Title: PPFIBP1 (PPFIA binding protein 1) in Bos taurus

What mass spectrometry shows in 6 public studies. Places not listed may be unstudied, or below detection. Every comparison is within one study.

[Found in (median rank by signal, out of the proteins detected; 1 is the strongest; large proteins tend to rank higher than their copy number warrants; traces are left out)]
- granulosa cells	no. 1100 of 4100 (1 study)
- MDBK cells	no. 1100 of 3100 (1 study)
- myoblasts	no. 1400 of 4800 (1 study)
- MDBK cells (Bos taurus with Caprine alphaherpesvirus 1)	no. 1200 of 3100 (1 study)
- testis	no. 1600 of 4400 (1 study)
- kidney	no. 2400 of 5200 (1 study)
- rumen epithelium	no. 1900 of 3000 (1 study)